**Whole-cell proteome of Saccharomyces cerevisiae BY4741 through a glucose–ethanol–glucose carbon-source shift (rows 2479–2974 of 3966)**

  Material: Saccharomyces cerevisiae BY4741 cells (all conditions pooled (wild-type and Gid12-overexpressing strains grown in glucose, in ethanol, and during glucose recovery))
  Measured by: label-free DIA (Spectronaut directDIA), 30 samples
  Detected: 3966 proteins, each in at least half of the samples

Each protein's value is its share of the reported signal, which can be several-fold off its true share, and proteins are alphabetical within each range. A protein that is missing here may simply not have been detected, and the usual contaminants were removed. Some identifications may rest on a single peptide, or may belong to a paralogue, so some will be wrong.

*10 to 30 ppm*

| Gene | Protein name |
| --- | --- |
| AAC1 | ADP,ATP carrier protein 1 |
| ABZ1 | Aminodeoxychorismate synthase |
| ACF4 | Assembly-complementing factor 4 |
| ADD37 | Alpha1-proteinase inhibitor-degradation deficient protein 37 |
| ADH4 | Alcohol dehydrogenase 4 |
| ADI1 | Acireductone dioxygenase |
| AFG1 | Protein AFG1 |
| AGP1 | General amino acid permease AGP1 |
| AIF1 | Apoptosis-inducing factor 1 |
| AIM10 | Probable proline--tRNA ligase, mitochondrial |
| AIM23 | Altered inheritance of mitochondria protein 23, mitochondrial |
| AIM3 | Altered inheritance of mitochondria protein 3 |
| ALG1 | Chitobiosyldiphosphodolichol beta-mannosyltransferase |
| ALG6 | Dolichyl pyrophosphate Man9GlcNAc2 alpha-1,3-glucosyltransferase |
| ALY2 | Arrestin-related trafficking adapter 3 |
| ANR2 | Uncharacterized protein ANR2 |
| AOS1 | DNA damage tolerance protein RHC31 |
| APA2 | Diadenosine 5',5'''-P1,P4-tetraphosphate phosphorylase 2 |
| APL1 | AP-2 complex subunit beta |
| APM1 | AP-1 complex subunit mu-1-I |
| APS2 | AP-2 complex subunit sigma |
| ARA2 | D-arabinose 1-dehydrogenase |
| ARG5,6 | Protein ARG5,6, mitochondrial |
| ARL3 | ADP-ribosylation factor-like protein 3 |
| ARP8 | Actin-like protein ARP8 |
| AST2 | Protein AST2 |
| ATG18 | Autophagy-related protein 18 |
| ATG20 | Autophagy-related protein 20 |
| ATG8 | Autophagy-related protein 8 |
| ATG9 | Autophagy-related protein 9 |
| ATH1 | Periplasmic acid trehalase ATH1 |
| AVT1 | Vacuolar amino acid transporter 1 |
| AVT3 | Vacuolar amino acid transporter 3 |
| BET1 | Protein transport protein BET1 |
| BMT6 | 25S rRNA (uridine(2843)-N(3))-methyltransferase |
| BNI4 | Protein BNI4 |
| BOL2 | BolA-like protein 2 |
| BOL3 | BolA-like protein 3 |
| BPT1 | Bile pigment transporter 1 |
| BSP1 | F-actin capping regulator BSP1 |
| BUD31 | Pre-mRNA-splicing factor BUD31 |
| BUL1 | Ubiquitin ligase-binding protein BUL1 |
| BUL2 | Ubiquitin ligase-binding protein BUL2 |
| BUR2 | Protein BUR2 |
| BYE1 | Transcription factor BYE1 |
| CAB5 | Dephospho-CoA kinase CAB5 |
| CAX4 | Dolichyldiphosphatase |
| CDC123 | Translation initiation factor eIF2 assembly protein |
| CEM1 | 3-oxoacyl-[acyl-carrier-protein] synthase homolog |
| CHS7 | Chitin synthase export chaperone |
| CIA1 | Cytosolic iron-sulfur protein assembly protein 1 |
| CLP1 | mRNA cleavage and polyadenylation factor CLP1 |
| CMC1 | COX assembly mitochondrial protein |
| COA4 | Cytochrome oxidase assembly factor 4 |
| COG1 | Conserved oligomeric Golgi complex subunit 1 |
| COG3 | Conserved oligomeric Golgi complex subunit 3 |
| COG4 | Conserved oligomeric Golgi complex subunit 4 |
| COQ3 | Ubiquinone biosynthesis O-methyltransferase, mitochondrial |
| COX17 | Cytochrome c oxidase copper chaperone |
| CPD1 | 2',3'-cyclic-nucleotide 3'-phosphodiesterase |
| CRZ1 | Transcriptional regulator CRZ1 |
| CSS3 | Secreted protein CSS3 |
| CTP1 | Tricarboxylate transport protein |
| CTR86 | Ataxin-10 homolog |
| CUZ1 | CDC48-associated ubiquitin-like/zinc finger protein 1 |
| CYR1 | Adenylate cyclase |
| DAD3 | DASH complex subunit DAD3 |
| DBP1 | ATP-dependent RNA helicase DBP1 |
| DCC1 | Sister chromatid cohesion protein DCC1 |
| DCN1 | Defective in cullin neddylation protein 1 |
| DCW1 | Mannan endo-1,6-alpha-mannosidase DCW1 |
| DEP1 | Transcriptional regulatory protein DEP1 |
| DGK1 | CTP-dependent diacylglycerol kinase 1 |
| DHR2 | Probable ATP-dependent RNA helicase DHR2 |
| DIC1 | Mitochondrial dicarboxylate transporter |
| DIG1 | Down-regulator of invasive growth 1 |
| DIP5 | Dicarboxylic amino acid permease |
| DJP1 | DnaJ-like protein 1 |
| DLS1 | Protein DLS1 |
| DNF2 | Phospholipid-transporting ATPase DNF2 |
| DPB3 | DNA polymerase epsilon subunit C |
| DRS2 | Phospholipid-transporting ATPase DRS2 |
| DUS1 | tRNA-dihydrouridine(16/17) synthase [NAD(P)(+)] |
| ECI1 | 3,2-trans-enoyl-CoA isomerase |
| ECM25 | Protein ECM25 |
| ECM31 | 3-methyl-2-oxobutanoate hydroxymethyltransferase |
| ECT1 | Ethanolamine-phosphate cytidylyltransferase |
| EFR3 | Protein EFR3 |
| EGH1 | Ergosteryl-beta-glucosidase |
| ERG24 | Delta(14)-sterol reductase ERG24 |
| ESC8 | Protein ESC8 |
| ETP1 | RING finger protein ETP1 |
| EXO70 | Exocyst complex component EXO70 |
| FAA2 | Long-chain-fatty-acid--CoA ligase 2 |
| FAL1 | ATP-dependent RNA helicase FAL1 |
| FCF1 | rRNA-processing protein FCF1 |
| FCP1 | RNA polymerase II subunit A C-terminal domain phosphatase |
| FCY2 | Purine-cytosine permease FCY2 |
| FEX1/FEX2 | Fluoride export protein 1 |
| FHL1 | Pre-rRNA-processing protein FHL1 |
| FIP1 | Pre-mRNA polyadenylation factor FIP1 |
| FKH1 | Fork head protein homolog 1 |
| FLC1 | Flavin carrier protein 1 |
| FMC1 | ATP synthase assembly factor FMC1, mitochondrial |
| FMO1 | Thiol-specific monooxygenase |
| FMP25 | Protein FMP25, mitochondrial |
| FMP27 | Protein FMP27, mitochondrial |
| FOL3 | Dihydrofolate synthetase |
| FSH2 | Family of serine hydrolases 2 |
| FUB1 | Silencing boundary-establishment protein FUB1 |
| FUN14 | Protein FUN14 |
| FZF1 | Zinc finger protein FZF1 |
| GAA1 | GPI transamidase component GAA1 |
| GAL11 | Mediator of RNA polymerase II transcription subunit 15 |
| GAT1 | Transcriptional regulatory protein GAT1 |
| GCG1 | Glutathione-specific gamma-glutamylcyclotransferase |
| GCN2 | eIF-2-alpha kinase GCN2 |
| GDE1 | Glycerophosphocholine phosphodiesterase GDE1 |
| GEA1 | ARF guanine-nucleotide exchange factor 1 |
| GEP4 | Phosphatidylglycerophosphatase GEP4, mitochondrial |
| GEP7 | Genetic interactor of prohibitin 7, mitochondrial |
| GID12 | GID complex associated protein 12 |
| GID8 | GID complex subunit 8 |
| GIP3 | GLC7-interacting protein 3 |
| GIS1 | Transcriptional activator/repressor GIS1 |
| GNT1 | Glucose N-acetyltransferase 1 |
| GPB2 | Guanine nucleotide-binding protein subunit beta 2 |
| GPI11 | Glycosylphosphatidylinositol anchor biosynthesis protein 11 |
| GPI13 | GPI ethanolamine phosphate transferase 3 |
| GPN3 | GPN-loop GTPase 3 |
| GRX8 | Glutaredoxin-8 |
| HAL5 | Serine/threonine-protein kinase HAL5 |
| HAT2 | Histone acetyltransferase type B subunit 2 |
| HDA1 | Histone deacetylase HDA1 |
| HIF1 | HAT1-interacting factor 1 |
| HIP1 | Histidine permease |
| HIS2 | Histidinol-phosphatase |
| HMG2 | 3-hydroxy-3-methylglutaryl-coenzyme A reductase 2 |
| HOS3 | Histone deacetylase HOS3 |
| HRD3 | ERAD-associated E3 ubiquitin-protein ligase component HRD3 |
| HRT1 | RING-box protein HRT1 |
| HSH155 | U2 snRNP component HSH155 |
| HSL1 | Probable serine/threonine-protein kinase HSL1 |
| HXT6 | High-affinity hexose transporter HXT6 |
| IAH1 | Isoamyl acetate-hydrolyzing esterase |
| ICP55 | Intermediate cleaving peptidase 55 |
| IES3 | Ino eighty subunit 3 |
| IFM1 | Translation initiation factor IF-2, mitochondrial |
| IGD1 | Inhibitor of glycogen debranching 1 |
| IMH1 | Golgin IMH1 |
| IMO32 | Probable alcohol acetyltransferase |
| INA22 | Inner membrane assembly complex subunit 22 |
| INM1 | Inositol monophosphatase 1 |
| INN1 | Ingression protein 1 |
| INP52 | Polyphosphatidylinositol phosphatase INP52 |
| INP54 | Phosphatidylinositol 4,5-bisphosphate 5-phosphatase INP54 |
| IOC2 | ISWI one complex protein 2 |
| IOC3 | ISWI one complex protein 3 |
| IRR1 | Cohesin subunit SCC3 |
| ISA2 | Iron-sulfur assembly protein 2 |
| ITR1 | Myo-inositol transporter 1 |
| KAP122 | Importin beta-like protein KAP122 |
| KCS1 | Inositol hexakisphosphate kinase 1 |
| KEX2 | Kexin |
| KIC1 | Serine/threonine-protein kinase KIC1 |
| KIN28 | Serine/threonine-protein kinase KIN28 |
| KNS1 | Dual specificity protein kinase KNS1 |
| KRE5 | Killer toxin-resistance protein 5 |
| KSP1 | Serine/threonine-protein kinase KSP1 |
| KSS1 | Mitogen-activated protein kinase KSS1 |
| KTR6 | Mannosyltransferase KTR6 |
| LAC1 | Ceramide synthase LAC1 |
| LAM5 | Membrane-anchored lipid-binding protein LAM5 |
| LCB3 | Dihydrosphingosine 1-phosphate phosphatase LCB3 |
| LDO45 | Lipid droplet organization protein LDO45 |
| LEA1 | U2 small nuclear ribonucleoprotein A' |
| LIP5 | Lipoyl synthase, mitochondrial |
| LOS1 | Exportin-T |
| LRO1 | Phospholipid:diacylglycerol acyltransferase |
| LSM3 | LSM complex subunit LSM3 |
| LYP1 | Lysine-specific permease |
| MAD1 | Spindle assembly checkpoint component MAD1 |
| MAD2 | Mitotic spindle checkpoint component MAD2 |
| MAF1 | Repressor of RNA polymerase III transcription MAF1 |
| MAK3 | N-alpha-acetyltransferase 30 |
| MCD1 | Sister chromatid cohesion protein 1 |
| MCH5 | Riboflavin transporter MCH5 |
| MCT1 | Malonyl CoA-acyl carrier protein transacylase, mitochondrial |
| MCX1 | ATP-dependent clpX-like chaperone, mitochondrial |
| MDE1 | Methylthioribulose-1-phosphate dehydratase |
| MDL1 | ATP-dependent permease MDL1, mitochondrial |
| MDM35 | Mitochondrial distribution and morphology protein 35 |
| MDM36 | Mitochondrial distribution and morphology protein 36 |
| MDR1 | GTPase-activating protein GYP2 |
| MDV1 | Mitochondrial division protein 1 |
| MED1 | Mediator of RNA polymerase II transcription subunit 1 |
| MED4 | Mediator of RNA polymerase II transcription subunit 4 |
| MEH1 | Protein MEH1 |
| MET13 | Methylenetetrahydrofolate reductase 2 |
| MET14 | Adenylyl-sulfate kinase |
| MET18 | DNA repair/transcription protein MET18/MMS19 |
| MFT1 | THO complex subunit MFT1 |
| MHR1 | Large ribosomal subunit protein mL67 |
| MHT1 | Homocysteine S-methyltransferase 1 |
| MIG1 | Regulatory protein MIG1 |
| MIT1 | Transcriptional regulator MIT1 |
| MIX23 | Mitochondrial intermembrane space cysteine motif-containing protein MIX23 |
| MKK2 | MAP kinase kinase MKK2/SSP33 |
| MMM1 | Maintenance of mitochondrial morphology protein 1 |
| MMS1 | E3 ubiquitin-protein ligase linker protein MMS1 |
| MND1 | Meiotic nuclear division protein 1 |
| MNS1 | Endoplasmic reticulum mannosyl-oligosaccharide 1,2-alpha-mannosidase |
| MOT3 | Transcriptional activator/repressor MOT3 |
| MPC1 | Mitochondrial pyruvate carrier 1 |
| MRM1 | rRNA methyltransferase 1, mitochondrial |
| MRP2 | Small ribosomal subunit protein uS14m |
| MRPL20 | Large ribosomal subunit protein mL58 |
| MRPL31 | Large ribosomal subunit protein mL60 |
| MRPL32 | Large ribosomal subunit protein bL32m |
| MRPL36 | Large ribosomal subunit protein bL31m |
| MRPL50 | Large ribosomal subunit protein bL9m |
| MRPL7 | Large ribosomal subunit protein uL5m |
| MSF1 | Phenylalanine--tRNA ligase, mitochondrial |
| MSI1 | Histone-binding protein MSI1 |
| MSN5 | Protein MSN5 |
| MSO1 | Protein MSO1 |
| MSP1 | Outer mitochondrial transmembrane helix translocase |
| MST1 | Threonine--tRNA ligase, mitochondrial |
| MSW1 | Tryptophan--tRNA ligase, mitochondrial |
| MTC3 | Maintenance of telomere capping protein 3, mitochondrial |
| MTF1 | Mitochondrial transcription factor 1 |
| MTQ1 | Mitochondrial MRF1 N(5)-glutamine methyltransferase MTQ1 |
| MUP1 | High-affinity methionine permease |
| MZM1 | Mitochondrial zinc maintenance protein 1, mitochondrial |
| NAB6 | RNA-binding protein NAB6 |
| NAT3 | N-terminal acetyltransferase B complex catalytic subunit NAT3 |
| NBP2 | NAP1-binding protein 2 |
| NBP35 | Cytosolic Fe-S cluster assembly factor NBP35 |
| NCE101 | Non-classical export protein 1 |
| NDC1 | Nucleoporin NDC1 |
| NEO1 | Phospholipid-transporting ATPase NEO1 |
| NMD2 | Nonsense-mediated mRNA decay protein 2 |
| NNR1 | NAD(P)H-hydrate epimerase |
| NOP19 | Nucleolar protein 19 |
| NPP1 | Ectonucleotide pyrophosphatase/phosphodiesterase 1 |
| NPR1 | Nitrogen permease reactivator protein |
| NUT1 | Mediator of RNA polymerase II transcription subunit 5 |
| OMA1 | Mitochondrial metalloendopeptidase OMA1 |
| OMS1 | Methyltransferase OMS1, mitochondrial |
| OPI1 | Transcriptional repressor OPI1 |
| OTU2 | OTU domain-containing protein 2 |
| OYE3 | NADPH dehydrogenase 3 |
| PAP2 | Poly(A) RNA polymerase protein 2 |
| PBN1 | Protein PBN1 |
| PCF11 | Protein PCF11 |
| PCL6 | PHO85 cyclin-6 |
| PDC5 | Pyruvate decarboxylase isozyme 2 |
| PDP3 | NuA3 HAT complex component PDP3 |
| PEA2 | Protein PEA2 |
| PEP8 | Carboxypeptidase Y-deficient protein 8 |
| PET191 | Mitochondrial protein PET191 |
| PET54 | Protein PET54 |
| PEX22 | Peroxisome assembly protein 22 |
| PEX4 | Ubiquitin-conjugating enzyme E2-21 kDa |
| PFK26 | 6-phosphofructo-2-kinase 1 |
| PIH1 | Protein interacting with Hsp90 1 |
| PIK1 | Phosphatidylinositol 4-kinase PIK1 |
| PKH1 | Serine/threonine-protein kinase PKH1 |
| PMT3 | Dolichyl-phosphate-mannose--protein mannosyltransferase 3 |
| PNS1 | Protein PNS1 |
| POC4 | Proteasome chaperone 4 |
| POL12 | DNA polymerase alpha subunit B |
| POL2 | DNA polymerase epsilon catalytic subunit A |
| POL32 | DNA polymerase delta subunit 3 |
| POP1 | Ribonucleases P/MRP protein subunit POP1 |
| POX1 | Acyl-coenzyme A oxidase |
| PPZ1 | Serine/threonine-protein phosphatase PP-Z1 |
| PRM8 | Pheromone-regulated membrane protein 8 |
| PRP11 | Pre-mRNA-splicing factor PRP11 |
| PRP6 | Pre-mRNA-splicing factor 6 |
| PRY3 | Cell wall protein PRY3 |
| PSP1 | Protein PSP1 |
| PSR1 | Phosphatase PSR1 |
| PTA1 | Pre-tRNA-processing protein PTA1 |
| PTP3 | Tyrosine-protein phosphatase 3 |
| PUN1 | Protein PUN1 |
| QDR2 | Quinidine resistance protein 2 |
| QRI7 | tRNA N6-adenosine threonylcarbamoyltransferase, mitochondrial |
| RAD50 | DNA repair protein RAD50 |
| RAD51 | DNA repair protein RAD51 |
| RAM2 | Protein farnesyltransferase/geranylgeranyltransferase type-1 subunit alpha |
| RBA50 | RNA polymerase II-associated protein RBA50 |
| RCM1 | 25S rRNA (cytosine(2278)-C(5))-methyltransferase |
| RCR2 | Protein RCR2 |
| RDS3 | Pre-mRNA-splicing factor RDS3 |
| REF2 | RNA end formation protein 2 |
| RER2 | Dehydrodolichyl diphosphate synthase complex subunit RER2 |
| RFC5 | Replication factor C subunit 5 |
| RGD2 | Rho-GTPase-activating protein RGD2 |
| RGR1 | Mediator of RNA polymerase II transcription subunit 14 |
| RHO2 | GTP-binding protein RHO2 |
| RIM11 | Serine/threonine-protein kinase RIM11/MSD1 |
| RIM4 | Meiotic activator RIM4 |
| RMD1 | Sporulation protein RMD1 |
| RMD9 | RNA-binding protein RMD9, mitochondrial |
| RNA14 | mRNA 3'-end-processing protein RNA14 |
| RNA15 | mRNA 3'-end-processing protein RNA15 |
| RNH202 | Ribonuclease H2 subunit B |
| RNT1 | Ribonuclease 3 |
| ROY1 | Non-SCF-type F-box protein ROY1 |
| RPB3 | DNA-directed RNA polymerase II subunit RPB3 |
| RPC11 | DNA-directed RNA polymerase III subunit RPC10 |
| RPC25 | DNA-directed RNA polymerase III subunit RPC8 |
| RPC31 | DNA-directed RNA polymerase III subunit RPC7 |
| RPH1 | DNA damage-responsive transcriptional repressor RPH1 |
| RPI1 | Negative RAS protein regulator protein |
| RPM2 | Ribonuclease P protein component, mitochondrial |
| RRD1 | Serine/threonine-protein phosphatase 2A activator 1 |
| RRD2 | Serine/threonine-protein phosphatase 2A activator 2 |
| RRT14 | Regulator of rDNA transcription protein 14 |
| RRT6 | Regulator of rDNA transcription protein 6 |
| RSC4 | Chromatin structure-remodeling complex subunit RSC4 |
| RSM18 | Small ribosomal subunit protein bS18m |
| RSM22 | Ribosome assembly protein RSM22, mitochondrial |
| RSM24 | Small ribosomal subunit protein mS35 |
| RSM25 | Small ribosomal subunit protein mS23 |
| RUD3 | GRIP domain-containing protein RUD3 |
| SAC7 | GTPase-activating protein SAC7 |
| SAM3 | S-adenosylmethionine permease SAM3 |
| SAM35 | Sorting assembly machinery 35 kDa subunit |
| SAS3 | Histone acetyltransferase SAS3 |
| SBE22 | Protein SBE22 |
| SDC1 | COMPASS component SDC1 |
| SEN34 | tRNA-splicing endonuclease subunit SEN34 |
| SET2 | Histone-lysine N-methyltransferase, H3 lysine-36 specific |
| SET5 | Histone-lysine N-methyltransferase SET5 |
| SFB2 | SED5-binding protein 2 |
| SHE4 | SWI5-dependent HO expression protein 4 |
| SHQ1 | Protein SHQ1 |
| SIF2 | SIR4-interacting protein SIF2 |
| SIL1 | Nucleotide exchange factor SIL1 |
| SIM1 | Probable secreted beta-glucosidase SIM1 |
| SIN4 | Mediator of RNA polymerase II transcription subunit 16 |
| SIR2 | NAD-dependent histone deacetylase SIR2 |
| SKG1 | Suppressor of lethality of KEX2 GAS1 double null mutant protein 1 |
| SKG3 | Protein SKG3 |
| SKN7 | Transcription factor SKN7 |
| SKO1 | CRE-binding bZIP protein SKO1 |
| SKT5 | Chitin synthase regulator SKT5 |
| SLG1 | Protein SLG1 |
| SLM1 | Phosphatidylinositol 4,5-bisphosphate-binding protein SLM1 |
| SLM4 | Protein SLM4 |
| SLN1 | Osmosensing histidine protein kinase SLN1 |
| SLU7 | Pre-mRNA-splicing factor SLU7 |
| SMC1 | Structural maintenance of chromosomes protein 1 |
| SMD3 | Small nuclear ribonucleoprotein Sm D3 |
| SMF1 | Manganese transporter SMF1 |
| SMF3 | Iron transporter SMF3 |
| SMX3 | Small nuclear ribonucleoprotein F |
| SMY1 | Kinesin-related protein SMY1 |
| SNA4 | Protein SNA4 |
| SNF12 | Transcription regulatory protein SNF12 |
| SNF2 | Transcription regulatory protein SNF2 |
| SNU114 | Pre-mRNA-splicing factor SNU114 |
| SNU71 | U1 small nuclear ribonucleoprotein component SNU71 |
| SOG2 | Leucine-rich repeat-containing protein SOG2 |
| SOK2 | Protein SOK2 |
| SPB4 | ATP-dependent rRNA helicase SPB4 |
| SPC19 | DASH complex subunit SPC19 |
| SPC2 | Signal peptidase complex subunit 2 |
| SPE2 | S-adenosylmethionine decarboxylase proenzyme |
| SPE4 | Spermine synthase SPE4 |
| SPL2 | Putative cyclin-dependent kinase inhibitor SPL2 |
| SPP381 | Pre-mRNA-splicing factor SPP381 |
| SQS1 | Protein SQS1 |
| SRC1 | Inner nuclear membrane protein SRC1 |
| SRO7 | Lethal(2) giant larvae protein homolog SRO7 |
| SSF1 | Ribosome biogenesis protein SSF1 |
| STB3 | Protein STB3 |
| STE6 | Alpha-factor-transporting ATPase |
| STT4 | Phosphatidylinositol 4-kinase STT4 |
| STU1 | Protein STU1 |
| SUA7 | Transcription initiation factor IIB |
| SUM1 | Suppressor of mar1-1 protein |
| SWC7 | SWR1-complex protein 7 |
| SWI1 | SWI/SNF chromatin-remodeling complex subunit SWI1 |
| SWI6 | Regulatory protein SWI6 |
| SYC1 | Protein SYC1 |
| SYN8 | Syntaxin-8 |
| SYS1 | Protein SYS1 |
| TAH1 | TPR repeat-containing protein associated with Hsp90 |
| TAH11 | Cell division cycle protein CDT1 |
| TCO89 | Target of rapamycin complex 1 subunit TCO89 |
| TDA2 | Topoisomerase I damage affected protein 2 |
| TDA9 | Probable transcription factor TDA9 |
| TFB6 | General transcription and DNA repair factor IIH subunit TFB6 |
| TGL2 | Triacylglycerol lipase 2 |
| TGL3 | Triacylglycerol lipase 3 |
| THI20 | Hydroxymethylpyrimidine/phosphomethylpyrimidine kinase THI20 |
| THI80 | Thiamine pyrophosphokinase |
| THO2 | THO complex subunit 2 |
| THP2 | THO complex subunit THP2 |
| TIM18 | Mitochondrial import inner membrane translocase subunit TIM18 |
| TIM21 | Mitochondrial import inner membrane translocase subunit TIM21 |
| TIP20 | Protein transport protein TIP20 |
| TIP41 | Type 2A phosphatase activator TIP41 |
| TLG1 | t-SNARE affecting a late Golgi compartment protein 1 |
| TLG2 | t-SNARE affecting a late Golgi compartment protein 2 |
| TMT1 | Trans-aconitate 3-methyltransferase |
| TNA1 | High-affinity nicotinic acid transporter |
| TOD6 | Transcriptional regulatory protein TOD6 |
| TOR2 | Serine/threonine-protein kinase TOR2 |
| TPO1 | Polyamine transporter 1 |
| TRI1 | Protein TRI1 |
| TRM9 | tRNA (carboxymethyluridine(34)-5-O)-methyltransferase |
| TRR2 | Thioredoxin reductase 2, mitochondrial |
| TUB4 | Tubulin gamma chain |
| TY1B-PR3 | Transposon Ty1-PR3 Gag-Pol polyprotein |
| TY2A-F/TY2A-GR2 | Transposon Ty2-F Gag polyprotein |
| UBC8 | Ubiquitin-conjugating enzyme E2-24 kDa |
| UBP13 | Ubiquitin carboxyl-terminal hydrolase 13 |
| UBP5 | Ubiquitin carboxyl-terminal hydrolase 5 |
| UBX3 | UBX domain-containing protein 3 |
| UBX5 | UBX domain-containing protein 5 |
| UFD4 | Ubiquitin fusion degradation protein 4 |
| UGO1 | Mitochondrial fusion and transport protein UGO1 |
| ULP1 | Ubiquitin-like-specific protease 1 |
| UME6 | Transcriptional regulatory protein UME6 |
| UNG1 | Uracil-DNA glycosylase |
| UPF3 | Nonsense-mediated mRNA decay protein 3 |
| UTH1 | Probable secreted beta-glucosidase UTH1 |
| UTP30 | Ribosome biogenesis protein UTP30 |
| UTR1 | NAD(+) kinase |
| VAM7 | Vacuolar morphogenesis protein 7 |
| VHS2 | Protein VHS2 |
| VID22 | Vacuolar import and degradation protein 22 |
| VID30 | GID complex subunit 1 |
| VMA11 | V-type proton ATPase subunit c' |
| VMA22 | Vacuolar ATPase assembly protein VMA22 |
| VMA3 | V-type proton ATPase subunit c |
| VPS25 | Vacuolar protein-sorting-associated protein 25 |
| VPS45 | Vacuolar protein sorting-associated protein 45 |
| VPS52 | Vacuolar protein sorting-associated protein 52 |
| VPS53 | Vacuolar protein sorting-associated protein 53 |
| VPS60 | Vacuolar protein-sorting-associated protein 60 |
| VRG4 | GDP-mannose transporter 1 |
| VSB1 | Vacuolar basic amino acid transporter VSB1 |
| VTC5 | Vacuole transporter chaperone complex subunit 5 |
| VTS1 | RNA-binding protein VTS1 |
| YAP1802 | Clathrin coat assembly protein AP180B |
| YBL055C | Deoxyribonuclease Tat-D |
| YBL086C | Uncharacterized protein YBL086C |
| YBP1 | YAP1-binding protein 1 |
| YBR137W | UPF0303 protein YBR137W |
| YBR225W | Uncharacterized protein YBR225W |
| YBR241C | Probable metabolite transport protein YBR241C |
| YBR287W | Uncharacterized transporter YBR287W |
| YCH1 | CDC25-like phosphatase YCH1 |
| YCK3 | Casein kinase I homolog 3 |
| YCR090C | UPF0587 protein YCR090C |
| YDL157C | Uncharacterized protein YDL157C, mitochondrial |
| YDL180W | Uncharacterized membrane protein YDL180W |
| YDR061W | Uncharacterized ABC transporter ATP-binding protein YDR061W |
| YDR248C | Probable gluconokinase |
| YDR381C-A | Uncharacterized mitochondrial outer membrane protein YDR381C-A |
| YDR476C | Uncharacterized protein YDR476C |
| YEL043W | Uncharacterized protein YEL043W |
| YER134C | Putative magnesium-dependent phosphatase YER134C |
| YGK1 | 5'-deoxynucleotidase YGK1 |
| YGL041W-A | Uncharacterized protein YGL041W-A, mitochondrial |
| YGR021W | Probable transcriptional regulatory protein HAH1 |
| YGR122W | Uncharacterized protein YGR122W |
| YGR127W | Uncharacterized protein YGR127W |
| YGR283C | Putative methyltransferase YGR283C |
| YHR045W | Putative uncharacterized protein YHR045W |
| YHR138C | Uncharacterized protein YHR138C |
| YIF1 | Protein transport protein YIF1 |
| YIL077C | PUP1 protein homolog |
| YIP5 | Protein YIP5 |
| YIR035C | Uncharacterized oxidoreductase YIR035C |
| YJL132W | Uncharacterized protein YJL132W |
| YLR278C | Uncharacterized transcriptional regulatory protein YLR278C |
| YLR345W | Putative 6-phosphofructo-2-kinase/fructose-2,6-bisphosphatase YLR345W |
| YLR407W | Uncharacterized protein YLR407W |
| YMR130W | Uncharacterized protein YMR130W |
| YMR209C | Uncharacterized protein YMR209C |
| YNL040W | Putative alanyl-tRNA editing protein alaX |
| YPI1 | Type 1 phosphatases regulator YPI1 |
| YPK9 | Vacuolar cation-transporting ATPase YPK9 |
| YPR063C | Uncharacterized protein YPR063C |
| YPR089W | Dilute domain-containing protein YPR089W |
| YPT10 | GTP-binding protein YPT10 |
| YRB30 | Ran-specific GTPase-activating protein 30 |
| YSC83 | UPF0744 protein YSC83 |
| YSF3 | RDS3 complex subunit 10 |
| YUH1 | Ubiquitin carboxyl-terminal hydrolase YUH1 |